**Saccharomyces cerevisiae Mitochondrial pyruvate carrier 2 (MPC2)**

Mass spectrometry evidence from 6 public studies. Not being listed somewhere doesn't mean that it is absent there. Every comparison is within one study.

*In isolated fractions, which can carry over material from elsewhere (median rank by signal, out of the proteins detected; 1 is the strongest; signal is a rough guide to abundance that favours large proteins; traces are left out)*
* cultured cells, mitochondria [rank 600 of 2600 (3 studies, 410 to 800)]

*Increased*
* ups1Δ vs wild type [Saccharomyces cerevisiae cells grown in synthetic complete glucose medium]: 1.6x (n=4)
* ethanol vs glucose as carbon source, wild type [Saccharomyces cerevisiae cells]: quantified only in WT ethanol (n=4)

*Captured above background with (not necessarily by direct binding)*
* Tpk2-TurboID pull-down vs wild type without TurboID [streptavidin pull-downs from Saccharomyces cerevisiae cells]: quantified only in Tpk2-TurboID (n=2)